# Homo sapiens Homeobox protein Hox-A9 (HOXA9)

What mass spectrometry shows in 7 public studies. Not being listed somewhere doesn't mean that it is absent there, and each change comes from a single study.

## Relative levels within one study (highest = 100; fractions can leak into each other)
- SEM cells 100, KOPN-8 cells 91, MOLT-16 cells 24, 380 cells 18, down to DND-41 cells 9

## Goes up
- human HEK293T cells; MG132 vs DMSO in cysteine-free medium: 1.9-fold (n=4)

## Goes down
- human HEK293 Flp-In T-REx cells with tetracycline-induced KRAS-APEX2 fusion; KRAS G13D vs wild-type KRAS expression: 1.6-fold (n=3)
- human HEK cells with inducible His-tagged SPG7; doxycycline-induced SPG7 E409Q vs uninduced (DMSO): 1.6-fold (n=5)
- human JMSU1 bladder cancer cells; erdafitinib-resistant vs parental: 1.5-fold (n=3)

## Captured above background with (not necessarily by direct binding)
- anti-Strep pull-downs from human HEK293 Flp-In T-REx cells inducibly expressing SH-tagged bait; SH-SZT2 pull-down (starved) vs SH-GFP pull-down: quantified only in SZT2 starved (n=6)
- streptavidin pull-downs of biotinylated proteins from human HEK293T cells transiently expressing APEX2 fusion proteins; GPER1-APEX2 proximity labelling vs APEX2-NES control: 3.5-fold (n=3)
- streptavidin pull-downs of biotinylated proteins from human HEK293T cells transiently expressing APEX2 fusion proteins; GPER1-APEX2 with estradiol vs APEX2-NES control: 3.8-fold (n=3)